## Mus musculus Schlafen 3 (Slfn3) [A0A1G5SLK1]

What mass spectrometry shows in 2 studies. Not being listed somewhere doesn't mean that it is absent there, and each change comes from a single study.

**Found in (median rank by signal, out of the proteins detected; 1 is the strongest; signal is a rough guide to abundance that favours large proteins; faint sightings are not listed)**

- ML-1 cells — rank 4400 of 7000 (1 study)

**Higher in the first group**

- immortalized adult-derived mouse microglial (IMG) cells; LPS (24 h) vs untreated, in wild type cells: 2.8x (n=3)
- immortalized adult-derived mouse microglial (IMG) cells; LPS (24 h) vs untreated, in Kdm5b knockout cells: 1.8x (n=3)